== Helicobacter pylori pdxJ – Pyridoxine 5'-phosphate synthase [Q9ZJ29] ==

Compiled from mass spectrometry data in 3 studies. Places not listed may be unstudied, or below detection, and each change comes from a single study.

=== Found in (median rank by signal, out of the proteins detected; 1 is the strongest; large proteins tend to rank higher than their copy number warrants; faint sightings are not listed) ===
* cultured cells [#180 of 1100 (3 studies, 83 to 450)]

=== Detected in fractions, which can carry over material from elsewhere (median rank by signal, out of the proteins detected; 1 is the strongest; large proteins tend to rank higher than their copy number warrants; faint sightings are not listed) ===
* cultured cells, shaving supernatant [#89 of 800 (1 study)]

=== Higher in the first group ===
* trypsin shaving vs no trypsin, 30 min, unfixed cells [shaving supernatant of live Helicobacter pylori strain J99 cells]: 1.8x (n=4)